Staphylococcus aureus nadE – NH(3)-dependent NAD(+) synthetase

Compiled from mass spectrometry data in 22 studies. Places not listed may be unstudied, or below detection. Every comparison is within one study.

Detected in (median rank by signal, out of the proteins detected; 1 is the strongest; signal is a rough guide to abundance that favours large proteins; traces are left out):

  cultured cells | #350 of 1300 (22 studies, middle half 270 to 400)

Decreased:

  Staphylococcus aureus JE2 (MRSA) cultures grown on agar; growth in milk vs growth on BHI: 2.3-fold (n=5)
  Staphylococcus aureus JE2 (MRSA) cultures grown on agar; growth in milk vs growth on bovine serum: 1.8-fold (n=5)